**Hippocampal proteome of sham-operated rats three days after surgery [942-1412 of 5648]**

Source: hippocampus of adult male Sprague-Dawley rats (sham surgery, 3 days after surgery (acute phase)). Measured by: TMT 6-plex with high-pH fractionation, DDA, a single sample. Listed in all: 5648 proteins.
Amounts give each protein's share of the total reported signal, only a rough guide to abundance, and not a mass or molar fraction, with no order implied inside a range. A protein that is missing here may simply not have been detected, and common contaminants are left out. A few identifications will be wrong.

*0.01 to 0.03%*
6430548M08Rikl RIKEN cDNA 6430548M08 gene like
Abcb8 Mitochondrial potassium channel ATP-binding subunit
Abcf2 ATP-binding cassette sub-family F member 2
Abhd14b Putative protein-lysine deacylase ABHD14B
Abi1 Abl interactor 1
Acsf2 Medium-chain acyl-CoA ligase ACSF2, mitochondrial
Acsl3 Fatty acid CoA ligase Acsl3
Acss1 Acetyl-coenzyme A synthetase
Acss2 Propionate--CoA ligase
Adam22 ADAM metallopeptidase domain 22
Adgrl1 Adhesion G protein-coupled receptor L1
Adsl Adenylosuccinate lyase
Agpat4 1-acyl-sn-glycerol-3-phosphate acyltransferase delta
Ahcyl1 S-adenosylhomocysteine hydrolase-like protein 1
Ahnak AHNAK nucleoprotein
Aifm1 Apoptosis-inducing factor 1, mitochondrial
Ak3 GTP:AMP phosphotransferase AK3, mitochondrial
Akap5 A-kinase anchor protein 5
Alcam CD166 antigen
Aldh18a1
Aldh1b1 Aldehyde dehydrogenase X, mitochondrial
Aldh9a1 4-trimethylaminobutyraldehyde dehydrogenase
Alg2 Alpha-1,3/1,6-mannosyltransferase ALG2
Ankfy1 Rabankyrin-5
Anks1b Ankyrin repeat and sterile alpha motif domain-containing protein 1B
Appl1 Adaptor protein, phosphotyrosine interacting with PH domain and leucine zipper 1
Aqp4 Aquaporin-4
Arcn1 Coatomer subunit delta
Arfgef3 ARFGEF family member 3
Arhgap1 Rho GTPase activating protein 1
Arhgap26 Rho GTPase-activating protein 26
Arhgap32 Rho GTPase activating protein 32
Arhgap35 Rho GTPase-activating protein 35
Arhgap44 Rho GTPase-activating protein 44
Arl3 ADP-ribosylation factor-like protein 3
Armt1 Damage-control phosphatase ARMT1
Arpc5 Actin-related protein 2/3 complex subunit 5
Arpc5l Actin-related protein 2/3 complex subunit 5-like protein
Atp5f1d ATP synthase F(1) complex subunit delta, mitochondrial
Atp5me ATP synthase F(0) complex subunit e, mitochondrial
Atp5mf ATP synthase F(0) complex subunit f, mitochondrial
Atp6ap1 V-type proton ATPase subunit S1
Atxn10 Ataxin-10
Atxn2l Atxn2l protein
Bag6 Large proline-rich protein BAG6
Bdh1 D-beta-hydroxybutyrate dehydrogenase, mitochondrial
Blmh Bleomycin hydrolase
Blvrb
Brsk1 Serine/threonine-protein kinase BRSK1
Bzw2 eIF5-mimic protein 1
Cacna1b Voltage-dependent N-type calcium channel subunit alpha-1B
Cacna1e Voltage-dependent R-type calcium channel subunit alpha-1E
Cacng8 Voltage-dependent calcium channel gamma-8 subunit
Cadm1 Cell adhesion molecule 1
Cadm2 Cell adhesion molecule 2
Cadm4 Cell adhesion molecule 4
Camk2d Calcium/calmodulin-dependent protein kinase type II subunit delta
Camk2g Calcium/calmodulin-dependent protein kinase type II subunit gamma
Camk4 Calcium/calmodulin-dependent protein kinase type IV
Camkk1 Calcium/calmodulin-dependent protein kinase kinase 1
Capn5 Calpain-5
Carmil2 Capping protein regulator and myosin 1 linker 2
Cask Peripheral plasma membrane protein CASK
Cavin1 Caveolae-associated protein 1
Cbs Cystathionine beta-synthase
Ccar2 Cell cycle and apoptosis regulator 2
Ccdc93 Coiled-coil domain-containing protein 93
Cdh2 Cadherin-2
Cdk5 Cyclin-dependent kinase 5
Cdv3 Protein CDV3 homolog
Chl1 Neural cell adhesion molecule L1-like protein
Cisd1 CDGSH iron-sulfur domain-containing protein 1
Cldn11 Claudin-11
Clic4 Chloride intracellular channel protein 4
Cluh Clustered mitochondria protein homolog
Cmas N-acylneuraminate cytidylyltransferase
Cmpk1 UMP-CMP kinase
Copg1 Coatomer subunit gamma-1
Coro2b Coronin
Coro7 Coronin-7
Cox5a Cytochrome c oxidase subunit 5A, mitochondrial
Cox7a2l Cytochrome c oxidase subunit 7A2-like, mitochondrial
Cox7c Cytochrome c oxidase subunit 7C, mitochondrial
Cplx2 Complexin-2
Cpt2 Carnitine O-palmitoyltransferase 2, mitochondrial
Cracdl CRACD like
Crat Carnitine O-acetyltransferase
Creld1 Protein disulfide isomerase Creld1
Crtac1 Cartilage acidic protein 1
Cspg4 Chondroitin sulfate proteoglycan 4
Ctnna2 Catenin alpha-2
Cttnbp2 Cortactin-binding protein 2
Cyld Ubiquitin carboxyl-terminal hydrolase CYLD
Czib CXXC motif containing zinc binding protein
Dapk1 Death-associated protein kinase 1
Dbi Acyl-CoA-binding protein
Dbt Dihydrolipoamide acetyltransferase component of pyruvate dehydrogenase complex
Dclk2 Serine/threonine-protein kinase DCLK2
Ddhd2 DDHD domain containing 2
Ddx5 Probable ATP-dependent RNA helicase DDX5
Dgkh Diacylglycerol kinase
Dgkq Diacylglycerol kinase theta
Dhx15 RNA helicase
Dip2c Disco-interacting protein 2 homolog C
Dlg1 Disks large homolog 1
Dlgap2 Disks large-associated protein 2
Dlgap3 Disks large-associated protein 3
Dnaja2 DnaJ homolog subfamily A member 2
Dnaja3 DnaJ homolog subfamily A member 3, mitochondrial
Dnaja4 DnaJ (Hsp40) homolog, subfamily A, member 4
Dnajb6 DnaJ homolog subfamily B member 6
Dnpep Aspartyl aminopeptidase
Dock10
Dock9 Dedicator of cytokinesis 9
Dpp10 Inactive dipeptidyl peptidase 10
Dtd1 D-tyrosyl-tRNA(Tyr) deacylase
Dusp3 Dual specificity protein phosphatase
Dync1li2 Cytoplasmic dynein 1 light intermediate chain 2
Echdc1 Ethylmalonyl-CoA decarboxylase
Echs1 Enoyl-CoA hydratase, mitochondrial
Ehbp1 EH domain binding protein 1
Eif2s2
Eif3b Eukaryotic translation initiation factor 3 subunit B
Eif4g2
Eif4h Eukaryotic translation initiation factor 4H
Elavl1 ELAV-like protein 1
Enoph1 Enolase-phosphatase E1
Ensa Alpha-endosulfine
Epha4 Receptor protein-tyrosine kinase
Ephx1 Epoxide hydrolase 1
Epm2aip1 EPM2A interacting protein 1
Epn2 Epsin-2
Erc1 ELKS/Rab6-interacting/CAST family member 1
Erlin2 Erlin-2
Esd S-formylglutathione hydrolase
Exoc1 Exocyst complex component 1
Exoc3 Exocyst complex component 3
Fabp3 Fatty acid-binding protein, heart
Fabp7 Fatty acid-binding protein, brain
Faf2 FAS-associated factor 2
Fam120a Family with sequence similarity 120 member A
Fam136a Protein FAM136A
Farsb Phenylalanine--tRNA ligase beta subunit
Fbxo41 F-box protein 41
Fdps Farnesyl pyrophosphate synthase
Fermt2 Fermitin family homolog 2 (Drosophila)
Fhl1 Four and a half LIM domains protein 1
Flnb Filamin B
Flnc Filamin-C
Flot1 Flotillin-1
Fmnl2 Formin-like 2
Fnbp1 Formin-binding protein 1
Folh1 Glutamate carboxypeptidase 2
Fry Furry-like protein
Fsd1l Fibronectin type III and SPRY domain containing 1-like
Fxr1 RNA-binding protein FXR1
G3bp2 Ras GTPase-activating protein-binding protein 2
Gabbr1 Gamma-aminobutyric acid type B receptor subunit 1
Gapvd1 GTPase activating protein and VPS9 domains 1
Gba Glucosylceramidase
Gclc Glutamate--cysteine ligase catalytic subunit
Gcn1 Stalled ribosome sensor GCN1
Gk Glycerol kinase
Glg1 Golgi apparatus protein 1
GLTP Glycolipid transfer protein
Gmps GMP synthase [glutamine-hydrolyzing]
Gna11 Guanine nucleotide-binding protein subunit alpha-11
Gnai1 Guanine nucleotide-binding protein G(i) subunit alpha-1
Gnaz Guanine nucleotide-binding protein G(z) subunit alpha
Gnb2 Guanine nucleotide-binding protein G(I)/G(S)/G(T) subunit beta-2
Gng2 Guanine nucleotide-binding protein subunit gamma
Gpc1 Glypican-1
Gpm6b Glycoprotein m6b
Grin2b Glutamate receptor ionotropic, NMDA 2B
Grk2 Beta-adrenergic receptor kinase 1
Grm7 Metabotropic glutamate receptor 7
Gspt1 G1 to S phase transition 1
Gss Glutathione synthetase
Gucy1b1 Guanylate cyclase soluble subunit beta-1
H1-0 Histone H1.0
H1f10 H1.10 linker histone
Hadhb Trifunctional enzyme subunit beta, mitochondrial
Hagh Hydroxyacylglutathione hydrolase, mitochondrial
Hapln4 Hyaluronan and proteoglycan link protein 4
Hbs1l HBS1-like protein
Hectd4
Hepacam Hepatic and glial cell adhesion molecule
Hmgcs1 Hydroxymethylglutaryl-CoA synthase, cytoplasmic
Hmox2 Heme oxygenase 2
Hnrnpa1 Heterogeneous nuclear ribonucleoprotein A1
Hnrnph1 Heterogeneous nuclear ribonucleoprotein H
Hnrnpul2 Heterogeneous nuclear ribonucleoprotein U-like 2
Homer1 Homer protein homolog 1
Hsd17b10 3-hydroxyacyl-CoA dehydrogenase type-2
Hsdl2 Hydroxysteroid dehydrogenase-like protein 2
Hspa1b/Hspa1a Heat shock 70 kDa protein 1B
Hspg2 Heparan sulfate proteoglycan 2
Iars2 Isoleucine--tRNA ligase, mitochondrial
Impact Protein IMPACT
Ipo4 Importin 4
Iscu Iron-sulfur cluster assembly enzyme ISCU
Itpka Inositol-trisphosphate 3-kinase A
Kalrn Kalirin
Kars1 Lysine--tRNA ligase
Kcnq2 Potassium voltage-gated channel subfamily KQT member 2
Khsrp Far upstream element-binding protein 2
Kif21a Kinesin-like protein
Kit Tyrosine-protein kinase receptor
Krt18 Keratin, type I cytoskeletal 18
L1cam Neural cell adhesion molecule L1
Lars1 Leucine--tRNA ligase, cytoplasmic
Lin7a Protein lin-7 homolog A
Lingo1 Lingo1 protein
Lmo7 LIM domain 7
Lrrc4b Leucine-rich repeat-containing protein 4B
Luzp1 Leucine zipper protein 1
Lypla2 Acyl-protein thioesterase 2
M6pr Cation-dependent mannose-6-phosphate receptor
Macroh2a1 Core histone macro-H2A.1
Map1lc3b Microtubule-associated protein 1 light chain 3 beta
Map1s Microtubule-associated protein 1S
Mapk8ip3 C-Jun-amino-terminal kinase-interacting protein 3
Mapre2 Microtubule-associated protein RP/EB family member 2
Mark2 Serine/threonine-protein kinase MARK2
Mat2a S-adenosylmethionine synthase isoform type-2
Me1 NADP-dependent malic enzyme
Me2 Malic enzyme
Mmut Methylmalonyl-CoA mutase, mitochondrial
Mprip Myosin phosphatase Rho interacting protein
Mt-nd5 NADH-ubiquinone oxidoreductase chain 5
Mta2 Metastasis-associated gene family, member 2
Mtch1 Mitochondrial carrier homolog 1
Mtdh Protein LYRIC
Mtmr12 Myotubularin-related protein 12
Mtmr2 Phosphatidylinositol-3,5-bisphosphate 3-phosphatase MTMR2
Mtpn Myotrophin
Mtx2 Metaxin 2
Myef2 Myelin expression factor 2
Myh11 Myosin-11
Myl6 Myosin light polypeptide 6
Nap1l4 Nucleosome assembly protein 1-like 4
Nars1 Asparagine--tRNA ligase, cytoplasmic
Ndrg2 Protein NDRG2
Ndrg4 Protein NDRG4
Ndufa2 NADH dehydrogenase [ubiquinone] 1 alpha subcomplex subunit 2
Ndufa5 NADH dehydrogenase [ubiquinone] 1 alpha subcomplex subunit 5
Ndufa8 NADH dehydrogenase [ubiquinone] 1 alpha subcomplex subunit 8
Ndufb9 NADH dehydrogenase [ubiquinone] 1 beta subcomplex subunit 9
Ndufc2 NADH dehydrogenase [ubiquinone] 1 subunit C2
Ndufs4 NADH dehydrogenase [ubiquinone] iron-sulfur protein 4, mitochondrial
Ndufs7
Ndufs8 NADH dehydrogenase [ubiquinone] iron-sulfur protein 8, mitochondrial
Ndufv3 MIPP65
Necab2 N-terminal EF-hand calcium-binding protein 2
Nipsnap2 Glioblastoma amplified sequence
Nlgn2 Neuroligin-2
Nmral1 NmrA-like family domain-containing protein 1
Nono Non-POU domain-containing octamer-binding protein
Nptxr Neuronal pentraxin receptor
Nrdc Nardilysin
Nrxn3 Neurexin-3
Nucb1 Nucleobindin-1
Nudc Nuclear migration protein nudC
Nudt11 Diphosphoinositol polyphosphate phosphohydrolase 3-alpha
Nudt3 Diphosphoinositol polyphosphate phosphohydrolase 1
Numa1 Nuclear mitotic apparatus protein 1
Numbl Numb-like protein
Oat Ornithine aminotransferase, mitochondrial
Opalin Opalin
Osbp Oxysterol-binding protein
Pa2g4 Proliferation-associated protein 2G4
Pacsin2 Protein kinase C and casein kinase substrate in neurons 2 protein
Pam Peptidylglycine alpha-amidating monooxygenase
Pcca Propionyl-CoA carboxylase alpha chain, mitochondrial
Pdcd5 Programmed cell death protein 5
Pdhx Dihydrolipoamide acetyltransferase component of pyruvate dehydrogenase complex
Pdpr Pyruvate dehydrogenase phosphatase regulatory subunit, mitochondrial
Pdxk Pyridoxal kinase
Pfas Phosphoribosylformylglycinamidine synthase
Pfdn1 Prefoldin subunit 1
Pfn1 Profilin-1
Pgap1 GPI inositol-deacylase
Pgrmc1 Membrane-associated progesterone receptor component 1
Pgrmc2 Membrane-associated progesterone receptor component 2
Phkb Phosphorylase b kinase regulatory subunit
Pik3r4 Phosphoinositide 3-kinase regulatory subunit 4
Pip4k2a Phosphatidylinositol 5-phosphate 4-kinase type-2 alpha
Pitpnm1 Membrane-associated phosphatidylinositol transfer protein 1
Pitrm1 Presequence protease, mitochondrial
Pkn3 Protein kinase N3
Plcl1 Inactive phospholipase C-like protein 1
Pld3 5'-3' exonuclease PLD3
Pls1 Plastin 1
Pls3 Plastin-3
Plxna1
Plxnb1 Plexin-B1
Plxnb2 Plexin B2
Pnp Purine nucleoside phosphorylase
Ppm1a Protein phosphatase 1A
Ppp1r12a Protein phosphatase 1 regulatory subunit 12A
Ppp1r2 Protein phosphatase inhibitor 2
Ppp2r2a Serine/threonine-protein phosphatase 2A 55 kDa regulatory subunit B alpha isoform
Ppp2r4 Serine/threonine-protein phosphatase 2A activator
Ppp2r5e Serine/threonine-protein phosphatase 2A 56 kDa regulatory subunit
Ppp6c Serine/threonine-protein phosphatase 6 catalytic subunit
Prepl Prolyl endopeptidase-like
Prex1 Phosphatidylinositol-3,4,5-trisphosphate-dependent Rac exchange factor 1
Prkaca cAMP-dependent protein kinase catalytic subunit alpha
Prkcd Protein kinase C delta type
Prps1 Ribose-phosphate pyrophosphokinase 1
Prrt3 Proline-rich transmembrane protein 3
Prune1 Exopolyphosphatase PRUNE1
Psip1 PC4 and SFRS1-interacting protein
Psma5 Proteasome subunit alpha type-5
Psma6 Proteasome subunit alpha type-6
Psmb5 Proteasome subunit beta type-5
Psmc3 26S proteasome regulatory subunit 6A
Psmc6 26S proteasome regulatory subunit 10B
Psmd12 26S proteasome non-ATPase regulatory subunit 12
Psmd6 26S proteasome non-ATPase regulatory subunit 6
Ptma Prothymosin alpha
Ptms Parathymosin
Ptpn23 Tyrosine-protein phosphatase non-receptor type 23
Ptpra Receptor-type tyrosine-protein phosphatase
Pvalb Parvalbumin alpha
Pycr3 Pyrroline-5-carboxylate reductase 3
Qars1 Glutamine--tRNA ligase
Qdpr Dihydropteridine reductase
Rab11fip5 Rab11 family-interacting protein 5
Rab18 Ras-related protein Rab-18
Rab35 Ras-related protein Rab-35
Rab39a small monomeric GTPase
Rab4b Ras-related protein Rab-4B
Rabl6 RAB, member RAS oncogene family-like 6
Rap1a Ras-related protein Rap-1A
Rapgef4 Rap guanine nucleotide exchange factor 4
Rasgrf1 Ras-specific guanine nucleotide-releasing factor 1
Rbbp4 RB binding protein 4, chromatin remodeling factor like 1
Rcn2 Reticulocalbin-2
Reep5 Receptor expression-enhancing protein 5
Rgs7 Regulator of G-protein signaling 7
Rhog Rho-related GTP-binding protein RhoG
Rhot1 Mitochondrial Rho GTPase
Rnh1 Ribonuclease inhibitor
Rogdi Protein rogdi homolog
Rph3a Rabphilin-3A
Rpl10 Large ribosomal subunit protein uL16
Rpl12 Large ribosomal subunit protein uL11
Rpl18 Large ribosomal subunit protein eL18
Rpl18a Large ribosomal subunit protein eL20
Rpl24 Large ribosomal subunit protein eL24
Rpl7 Large ribosomal subunit protein uL30
Rpl7a Large ribosomal subunit protein eL8
Rpl8 Large ribosomal subunit protein uL2
Rplp2 Large ribosomal subunit protein P2
Rps13 Small ribosomal subunit protein uS15
Rps15a Small ribosomal subunit protein uS8
Rps19 Small ribosomal subunit protein eS19
Rps25 Small ribosomal subunit protein eS25
Rps7 Small ribosomal subunit protein eS7
Rpsa Small ribosomal subunit protein uS2
S100b Protein S100-B
Sar1a small monomeric GTPase
Scamp3 Secretory carrier-associated membrane protein
Scg3 Secretogranin-3
Sec24c SEC24 homolog C, COPII coat complex component
Serbp1 SERPINE1 mRNA-binding protein 1
Serpinh1 Serpin H1
Sestd1 SEC14 domain and spectrin repeat-containing protein 1
Sf3b2 Splicing factor 3b, subunit 2
Sf3b3 Splicing factor 3B subunit 3
Sfn Stratifin
Sgta Small glutamine-rich tetratricopeptide repeat-containing protein alpha
Sh3bgrl SH3 domain-binding glutamic acid-rich-like protein
Sh3bgrl3 SH3 domain-binding glutamic acid-rich-like protein 3
Sh3glb1 Endophilin-B1
Shank2 SH3 and multiple ankyrin repeat domains protein 2
Shroom2 Protein Shroom2
Sik3 Serine/threonine-protein kinase SIK3
Sipa1l1 Signal-induced proliferation-associated 1-like protein 1
Slc1a4 Amino acid transporter
Slc25a20 Mitochondrial carnitine/acylcarnitine carrier protein
Slc25a23 Mitochondrial adenyl nucleotide antiporter SLC25A23
Slc25a31 ADP/ATP translocase
Slc27a1 Long-chain fatty acid transport protein 1
Slc27a4 Arachidonate--CoA ligase
Slc30a9
Slc32a1 Vesicular inhibitory amino acid transporter
Slc44a1 Choline transporter-like protein 1
Smap2 Smap2 protein
Smc1a Structural maintenance of chromosomes protein 1A
Smu1 WD40 repeat-containing protein SMU1
Sncb Beta-synuclein
Snrnp200 U5 small nuclear ribonucleoprotein 200 kDa helicase
Snrnp70
Snx1 Sorting nexin-1
Snx2 Sorting nexin-2
Snx27 Sorting nexin-27
Snx3 Sorting nexin-3
Snx5 Sorting nexin-5
Sorbs1 Sorbin and SH3 domain containing 1
Sorbs2 Sorbin and SH3 domain-containing protein 2
Sort1 Sortilin
Spag9 C-Jun-amino-terminal kinase-interacting protein 4
Sparcl1 SPARC-like protein 1
Sri LOC683667 protein
Srp68 Signal recognition particle subunit SRP68
Srsf4 Serine and arginine rich splicing factor 4
Stoml2 Stomatin-like protein 2, mitochondrial
Strn4 Strn4 protein
Stx12 Syntaxin-12
Stx1a Syntaxin-1A
Stx7 Syntaxin-7
Sugt1 Protein SGT1 homolog
Swap70 Switching B-cell complex subunit SWAP70
Syngr3 Synaptogyrin 3
Synm Desmuslin
Synpo Synaptopodin
Synrg Synergin gamma
Syt12 Synaptotagmin-12
Tagln Transgelin
Taok1 Serine/threonine-protein kinase TAO1
Tars2 Threonine--tRNA ligase, mitochondrial
Tbca Tubulin-specific chaperone A
Tbce Tubulin-specific chaperone E
Tceal6 Transcription elongation factor A like 3
Them6 Protein THEM6
Thrap3 Thyroid hormone receptor-associated protein 3
Timm9 Mitochondrial import inner membrane translocase subunit Tim9
Tmem30a Cell cycle control protein 50A
Tmem35a Novel acetylcholine receptor chaperone
Tnik non-specific serine/threonine protein kinase
Tom1l2 Target of myb1 like 2 membrane trafficking protein
Top2b DNA topoisomerase 2
Tpd52l2 Tumor protein D54
Tpm4 Tropomyosin alpha-4 chain
Trim28 Transcription intermediary factor 1-beta
Tspan2 Tetraspanin-2
Ttc7b Tetratricopeptide repeat protein 7B
Ttyh1 Protein tweety homolog 1
Txnl1 Thioredoxin-like protein 1
Uba2 SUMO-activating enzyme subunit 2
Uba6 Ubiquitin-like modifier-activating enzyme 6
Ubap2l Atp8b2 protein
Ube2o Ubiquitin-conjugating enzyme E2O
Ube3a HECT-type E3 ubiquitin transferase
Ube3c Ubiquitin-protein ligase E3C
Ugp2 UTP--glucose-1-phosphate uridylyltransferase
Upf1 Regulator of nonsense transcripts 1
Vapa Vesicle-associated membrane protein-associated protein A
Vapb Vesicle-associated membrane protein-associated protein B
Vat1l Vesicle amine transport 1-like
Vbp1
Vcpip1 Deubiquitinating protein VCPIP1
Vgf Neurosecretory protein VGF
Vps13c Vacuolar protein sorting 13 homolog C
Vps26b VPS26 retromer complex component B
Vps45 Vacuolar protein sorting-associated protein 45
Vps52 Vacuolar protein sorting-associated protein 52 homolog
Vps53 Vacuolar protein sorting-associated protein 53 homolog
Vti1b Vesicle transport through interaction with t-SNAREs homolog 1B
Wasl Actin nucleation-promoting factor WASL
Wdfy3 WD repeat and FYVE domain-containing protein 3
Wdr44 WD repeat-containing protein 44
Wdr47 WD repeat domain 47
Wdr48 WD repeat-containing protein 48
Xpo7 Exportin 7
Yes1 Tyrosine-protein kinase Yes
Ykt6 Synaptobrevin homolog YKT6
Zc2hc1a Zinc finger C2HC domain-containing protein 1A
Zzef1 Zinc finger ZZ-type and EF-hand domain containing 1